Eif2a (Eukaryotic translation initiation factor 2A), Cricetulus griseus

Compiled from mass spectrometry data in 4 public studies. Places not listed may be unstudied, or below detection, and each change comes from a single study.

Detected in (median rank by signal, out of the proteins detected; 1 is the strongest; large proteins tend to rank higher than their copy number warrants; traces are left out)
CHO-K1 cells  #660 of 4400 (3 studies, 620 to 960)
CHO-K1GS cells  #870 of 4700 (1 study)

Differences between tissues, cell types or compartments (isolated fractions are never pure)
small extracellular vesicles vs soluble host cell protein, late death phase [Cricetulus griseus CHO-K1 cells]: quantified only in HCP late death (n=2)